**CELE_F40F4.7 (N-terminal methionine N(alpha)-acetyltransferase NatE) in Caenorhabditis elegans [Q20220]**

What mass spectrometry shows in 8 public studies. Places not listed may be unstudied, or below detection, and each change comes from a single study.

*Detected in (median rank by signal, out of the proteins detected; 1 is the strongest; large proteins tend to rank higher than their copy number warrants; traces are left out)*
whole organism — #2600 of 5300 (1 study)
dauer larva — #2000 of 3100 (1 study)
whole animal — #3500 of 5500 (2 studies, 3300 to 3700)
young adult — #3500 of 5200 (2 studies, 3300 to 3800)

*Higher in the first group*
day 6 vs day 0, wild type [insoluble protein aggregates from Caenorhabditis elegans]: 2.8× (n=3)

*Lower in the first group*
added Sip1 vs no added chaperone [soluble fraction of lysate from non-synchronized hsp-17 deletion Caenorhabditis elegans heated at 37 °C]: 1.5× (n=4)